VIT_01s0011g03690, UspA domain-containing protein, Vitis vinifera

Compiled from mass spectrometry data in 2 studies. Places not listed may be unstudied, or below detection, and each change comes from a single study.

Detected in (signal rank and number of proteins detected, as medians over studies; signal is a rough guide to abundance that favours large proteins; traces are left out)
berry skin (Vitis vinifera with Vitis labrusca)	no. 280 of 820 (1 study)
berry skin (Vitis vinifera with Vitis berlandieri with Vitis riparia)	no. 330 of 1000 (1 study)
berry mesocarp	no. 580 of 1400 (1 study)
berry skin	no. 580 of 1000 (1 study)

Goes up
veraison vs pre-veraison [berry mesocarp of Niagara Rosada grapevine]: 2× (n=3)
post-veraison vs pre-veraison [berry mesocarp of Niagara Rosada grapevine]: 2.5× (n=3)